## atpA (ATP synthase subunit alpha) in Vibrio parahaemolyticus [NZ_MQUE01000032.1_prot_WP_005457301.1_38]

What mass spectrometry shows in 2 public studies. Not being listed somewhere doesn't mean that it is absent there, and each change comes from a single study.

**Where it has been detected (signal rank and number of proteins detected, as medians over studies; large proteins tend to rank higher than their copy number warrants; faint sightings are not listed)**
* cultured cells	no. 20 of 2200 (1 study)
* biofilm	no. 18 of 1600 (1 study)

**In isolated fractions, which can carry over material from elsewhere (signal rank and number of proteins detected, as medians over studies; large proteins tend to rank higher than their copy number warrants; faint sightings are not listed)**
* cultured cells, culture medium	no. 170 of 790 (1 study)